Felis catus DDX17, RNA helicase

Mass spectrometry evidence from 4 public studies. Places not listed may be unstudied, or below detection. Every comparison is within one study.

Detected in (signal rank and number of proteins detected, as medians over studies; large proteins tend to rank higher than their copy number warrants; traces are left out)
* renal medulla; rank 160 of 2400 (1 study)
* renal cortex; rank 160 of 2600 (1 study)
* brain; rank 430 of 1300 (1 study)
* oocytes; rank 700 of 3200 (1 study)
* connective tissue; rank 840 of 1800 (1 study)